SAUSA300_1656 (Putative universal stress protein SAUSA300_1656) in Staphylococcus aureus

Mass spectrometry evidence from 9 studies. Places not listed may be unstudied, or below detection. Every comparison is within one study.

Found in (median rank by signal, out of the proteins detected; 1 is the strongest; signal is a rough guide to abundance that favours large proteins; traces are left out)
- cultured cells | #34 of 1400 (7 studies, 7 to 380)

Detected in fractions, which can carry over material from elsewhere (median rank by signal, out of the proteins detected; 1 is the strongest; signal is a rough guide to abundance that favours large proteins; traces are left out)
- cultured cells, cell surface | #100 of 560 (1 study)
- cultured cells, culture medium | #190 of 950 (2 studies, 100 to 270)

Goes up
- 6 h vs 3 h of growth [cells of Staphylococcus aureus USA300 LAC grown in TSB]: 2.2x (n=4)
- 16 h vs 3 h of growth [cells of Staphylococcus aureus USA300 LAC grown in TSB]: 4.6x (n=4)
- 16 h vs 3 h of growth [secreted proteins from Staphylococcus aureus USA300 LAC cultures grown in TSB]: 3.6x (n=4)
- growth on bovine serum vs growth on BHI [Staphylococcus aureus JE2 (MRSA) cultures grown on agar]: 2.2x (n=5)
- growth in milk vs growth on BHI [Staphylococcus aureus JE2 (MRSA) cultures grown on agar]: 1.6x (n=5)

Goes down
- xdrA mutant vs wild type, mid-exponential phase (5 h) [secreted proteins (TCA-precipitated culture supernatant) of Staphylococcus aureus USA300 LAC grown in TSB for 5 h]: 2.8x (n=3)
- cefazolin (16 µg/mL) vs untreated [Staphylococcus aureus USA300 JE2 cultures in BHI broth]: 3.9x (n=3)